tmem214 (Transmembrane protein 214) in Danio rerio

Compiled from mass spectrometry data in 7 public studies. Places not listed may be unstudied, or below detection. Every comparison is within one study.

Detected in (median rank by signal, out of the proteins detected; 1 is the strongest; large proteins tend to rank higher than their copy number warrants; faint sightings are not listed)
- liver — #1100 of 5200 (1 study)
- PAC2 cells — #1600 of 6400 (1 study)
- sperm — #1700 of 4700 (1 study)
- embryo — #2300 of 5700 (2 studies, 2200 to 2300)
- larval trunk — #2700 of 5700 (1 study)
- larva — #3100 of 6000 (1 study)